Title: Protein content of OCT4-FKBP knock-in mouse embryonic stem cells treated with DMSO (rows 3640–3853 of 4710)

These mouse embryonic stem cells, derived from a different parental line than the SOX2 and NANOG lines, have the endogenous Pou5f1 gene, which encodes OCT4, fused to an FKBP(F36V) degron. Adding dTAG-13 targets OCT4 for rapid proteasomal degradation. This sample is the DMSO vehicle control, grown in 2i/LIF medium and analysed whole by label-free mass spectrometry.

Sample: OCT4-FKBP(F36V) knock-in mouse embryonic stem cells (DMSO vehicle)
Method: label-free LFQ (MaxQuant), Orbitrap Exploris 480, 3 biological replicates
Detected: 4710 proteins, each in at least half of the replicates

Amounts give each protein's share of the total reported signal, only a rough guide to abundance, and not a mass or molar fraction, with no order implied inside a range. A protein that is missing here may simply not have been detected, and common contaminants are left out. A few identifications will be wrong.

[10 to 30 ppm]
symbol,protein_name
Aamdc,Mth938 domain-containing protein
Abcf3,ATP-binding cassette sub-family F member 3
Abitram,Protein Abitram
Abl2,Tyrosine-protein kinase ABL2
Acadvl,"Very long-chain specific acyl-CoA dehydrogenase, mitochondrial"
Acap2,"Arf-GAP with coiled-coil, ANK repeat and PH domain-containing protein 2"
Acss2,"Acetyl-coenzyme A synthetase, cytoplasmic"
Actr5,Actin-related protein 5
Adar,Double-stranded RNA-specific adenosine deaminase
Adat1,tRNA-specific adenosine deaminase 1
Ambra1,Activating molecule in BECN1-regulated autophagy protein 1
Aptx,Aprataxin
Arhgap12,Rho GTPase-activating protein 12
Arl6ip6,ADP-ribosylation factor-like protein 6-interacting protein 6
Ascc2,Activating signal cointegrator 1 complex subunit 2
Ate1,Arginyl-tRNA--protein transferase 1
Atf7ip,Activating transcription factor 7-interacting protein 1
Aurka,Aurora kinase A
Bckdk,Branched-chain alpha-ketoacid dehydrogenase kinase
Bnip1,Vesicle transport protein SEC20
Bnip3l,BCL2/adenovirus E1B 19 kDa protein-interacting protein 3-like
Brd8,Bromodomain-containing protein 8
Bub1,Mitotic checkpoint serine/threonine-protein kinase BUB1
Cask,Peripheral plasma membrane protein CASK
Cbll1,E3 ubiquitin-protein ligase Hakai
Cc2d1a,Coiled-coil and C2 domain-containing protein 1A
Ccdc137,Coiled-coil domain-containing protein 137
Ccdc88a,Girdin
Cdc37l1,Hsp90 co-chaperone Cdc37-like 1
Cdk13,Cyclin-dependent kinase 13
Cep85,Centrosomal protein of 85 kDa
Clk3,Dual specificity protein kinase CLK3
Cog2,Conserved oligomeric Golgi complex subunit 2
Commd4,COMM domain-containing protein 4
Commd9,COMM domain-containing protein 9
Cripto,Teratocarcinoma-derived growth factor
Csnk1g1/Csnk1g2/Csnk1g3,Casein kinase I isoform gamma-1
Cst3,Cystatin-C
Cth,Cystathionine gamma-lyase
Cwc25,Pre-mRNA-splicing factor CWC25 homolog
Cwf19l2,CWF19-like protein 2
Cyba,Cytochrome b-245 light chain
Dcaf11,DDB1- and CUL4-associated factor 11
Dcxr,L-xylulose reductase
Ddhd2,Triacylglycerol hydrolase DDHD2
Ddx31,ATP-dependent DNA helicase DDX31
Dennd6a,Protein DENND6A
Dffa,DNA fragmentation factor subunit alpha
Dlg3,Disks large homolog 3
Dlgap4,Disks large-associated protein 4
Dnajc16,DnaJ homolog subfamily C member 16
Dph5,Diphthine methyl ester synthase
Dpp9,Dipeptidyl peptidase 9
Eif2ak2,"Interferon-induced, double-stranded RNA-activated protein kinase"
Eif4enif1,Eukaryotic translation initiation factor 4E transporter
Eif4g3,Eukaryotic translation initiation factor 4 gamma 3
Eipr1,EARP and GARP complex-interacting protein 1
Emc3,ER membrane protein complex subunit 3
Ep300,Histone acetyltransferase p300
Epc2,Enhancer of polycomb homolog 2
Epn1,Epsin-1
Ercc2,General transcription and DNA repair factor IIH helicase subunit XPD
Erf,ETS domain-containing transcription factor ERF
Etv5,ETS translocation variant 5
Fam91a1,Protein FAM91A1
Fastkd2,"FAST kinase domain-containing protein 2, mitochondrial"
Fbxw11,F-box/WD repeat-containing protein 11
Fkbp15,FK506-binding protein 15
Fyttd1,UAP56-interacting factor
Gabpb2,GA-binding protein subunit beta-2
Galm,Galactose mutarotase
Galnt1,Polypeptide N-acetylgalactosaminyltransferase 1
Gcc1,GRIP and coiled-coil domain-containing protein 1
Gga1,ADP-ribosylation factor-binding protein GGA1
Gga3,ADP-ribosylation factor-binding protein GGA3
Gk,Glycerol kinase
Gm2a,Ganglioside GM2 activator
Gsk3a,Glycogen synthase kinase-3 alpha
Gtf2h3,General transcription factor IIH subunit 3
H6pd,GDH/6PGL endoplasmic bifunctional protein
Haus3,HAUS augmin-like complex subunit 3
Hdac3,Histone deacetylase 3
Hook3,Protein Hook homolog 3
Hp1bp3,Heterochromatin protein 1-binding protein 3
Hsf1,Heat shock factor protein 1
Igfbp2,Insulin-like growth factor-binding protein 2
Ints5,Integrator complex subunit 5
Ints8,Integrator complex subunit 8
Jund,Transcription factor JunD
Katna1,Katanin p60 ATPase-containing subunit A1
Kctd15,BTB/POZ domain-containing protein KCTD15
Kdm2a,Lysine-specific demethylase 2A
Kdm4c,Lysine-specific demethylase 4C
Kdsr,3-ketodihydrosphingosine reductase
Kif3b,Kinesin-like protein KIF3B
Klf8,Krueppel-like factor 8
Kmt2b,Histone-lysine N-methyltransferase 2B
Lancl2,LanC-like protein 2
Lonp2,"Lon protease homolog 2, peroxisomal"
Lrba,Lipopolysaccharide-responsive and beige-like anchor protein
Lrrc57,Leucine-rich repeat-containing protein 57
Ly75,Lymphocyte antigen 75
Man1b1,"Endoplasmic reticulum mannosyl-oligosaccharide 1,2-alpha-mannosidase"
Man2a1,Alpha-mannosidase 2
Map3k7,Mitogen-activated protein kinase kinase kinase 7
Mapk7,Mitogen-activated protein kinase 7
Mark3,MAP/microtubule affinity-regulating kinase 3
Mastl,Serine/threonine-protein kinase greatwall
Mcm3ap,Germinal-center associated nuclear protein
Mcrip1,Mapk-regulated corepressor-interacting protein 1
Med22,Mediator of RNA polymerase II transcription subunit 22
Med25,Mediator of RNA polymerase II transcription subunit 25
Mgme1,Mitochondrial genome maintenance exonuclease 1
Mindy1,Ubiquitin carboxyl-terminal hydrolase MINDY-1
Mis18bp1,Mis18-binding protein 1
Mllt10,Protein AF-10
Mrpl53,Large ribosomal subunit protein mL53
Mrps2,Small ribosomal subunit protein uS2m
Mtif2,"Translation initiation factor IF-2, mitochondrial"
Mtmr12,Myotubularin-related protein 12
Myo10,Unconventional myosin-X
Naa30,N-alpha-acetyltransferase 30
Naga,Alpha-N-acetylgalactosaminidase
Ncaph2,Condensin-2 complex subunit H2
Ncor2,Nuclear receptor corepressor 2
Ndufaf2,NADH dehydrogenase [ubiquinone] 1 alpha subcomplex assembly factor 2
Ndufaf3,NADH dehydrogenase [ubiquinone] 1 alpha subcomplex assembly factor 3
Nemp1,Nuclear envelope integral membrane protein 1
Nid1,Nidogen-1
Nqo2,Ribosyldihydronicotinamide dehydrogenase [quinone]
Nsrp1,Nuclear speckle splicing regulatory protein 1
Nuf2,Kinetochore protein Nuf2
Nup43,Nucleoporin Nup43
Nusap1,Nucleolar and spindle-associated protein 1
Oplah,5-oxoprolinase
Oxnad1,Oxidoreductase NAD-binding domain-containing protein 1
Pcgf2,Polycomb group RING finger protein 2
Pcyt1a,Choline-phosphate cytidylyltransferase A
Pdcd4,Programmed cell death protein 4
Pdk1,"[Pyruvate dehydrogenase (acetyl-transferring)] kinase isozyme 1, mitochondrial"
Pex19,Peroxisomal biogenesis factor 19
Pex3,Peroxisomal biogenesis factor 3
Phf14,PHD finger protein 14
Pias2,E3 SUMO-protein ligase PIAS2
Pla2g15,Lysosomal phospholipase A and acyltransferase
Plxna1,Plexin-A1
Pmf1,Polyamine-modulated factor 1
Pofut2,GDP-fucose protein O-fucosyltransferase 2
Pole4,DNA polymerase epsilon subunit 4
Polr3b,DNA-directed RNA polymerase III subunit RPC2
Polrmt,"DNA-directed RNA polymerase, mitochondrial"
Pphln1,Periphilin-1
Ppp2r5a,Serine/threonine-protein phosphatase 2A 56 kDa regulatory subunit alpha isoform
Ppp4c,Serine/threonine-protein phosphatase 4 catalytic subunit
Prkag1,5'-AMP-activated protein kinase subunit gamma-1
Prxl2b,Prostamide/prostaglandin F synthase
Ptgfrn,Prostaglandin F2 receptor negative regulator
Pum2,Pumilio homolog 2
Pus3,tRNA pseudouridine(38/39) synthase
Pxn,Paxillin
Q5XFZ0,UPF0711 protein C18orf21 homolog
Rabep2,Rab GTPase-binding effector protein 2
Ralgapb,Ral GTPase-activating protein subunit beta
Rbm42,RNA-binding protein 42
Rnf138,E3 ubiquitin-protein ligase RNF138
rp9,Retinitis pigmentosa 9 protein homolog
Rprd1a,Regulation of nuclear pre-mRNA domain-containing protein 1A
Sdf4,45 kDa calcium-binding protein
Sec24a,Protein transport protein Sec24A
Setd2,Histone-lysine N-methyltransferase SETD2
Sgf29,SAGA-associated factor 29
Sh3bp1,SH3 domain-binding protein 1
Shcbp1,SHC SH2 domain-binding protein 1
Shroom2,Protein Shroom2
Slbp,Histone RNA hairpin-binding protein
Slc23a2,Solute carrier family 23 member 2
Slc27a3,Long-chain fatty acid transport protein 3
Smap1,Stromal membrane-associated protein 1
Smg1,Serine/threonine-protein kinase SMG1
Snap47,Synaptosomal-associated protein 47
Snx4,Sorting nexin-4
Sos1,Son of sevenless homolog 1
Stk4,Serine/threonine-protein kinase 4
Stn1,CST complex subunit STN1
Strn,Striatin
Suds3,Sin3 histone deacetylase corepressor complex component SDS3
Syce2,Synaptonemal complex central element protein 2
Synj2bp,Synaptojanin-2-binding protein
Syvn1,E3 ubiquitin-protein ligase synoviolin
Taf6l,TAF6-like RNA polymerase II p300/CBP-associated factor-associated factor 65 kDa subunit 6L
Taf8,Transcription initiation factor TFIID subunit 8
Tbc1d13,TBC1 domain family member 13
Tjp3,Tight junction protein ZO-3
Tm7sf2,Delta(14)-sterol reductase TM7SF2
Tmf1,TATA element modulatory factor
Tonsl,Tonsoku-like protein
Trappc12,Trafficking protein particle complex subunit 12
Trappc13,Trafficking protein particle complex subunit 13
Trit1,tRNA dimethylallyltransferase
Tsc2,Tuberin
Ttc33,Tetratricopeptide repeat protein 33
Ube2r2,Ubiquitin-conjugating enzyme E2 R2
Ubn2,Ubinuclein-2
Ubxn6,UBX domain-containing protein 6
Uimc1,BRCA1-A complex subunit RAP80
Ulk1,Serine/threonine-protein kinase ULK1
Uqcc5,Ubiquinol-cytochrome c reductase complex assembly factor 5
Vkorc1l1,Vitamin K epoxide reductase complex subunit 1-like protein 1
Vrk3,Serine/threonine-protein kinase VRK3
Yju2,Splicing factor YJU2
Yrdc,Threonylcarbamoyl-AMP synthase
Zfp120,Zinc finger protein 120
Zfp64,Zinc finger protein 64
Zyg11b,Protein zyg-11 homolog B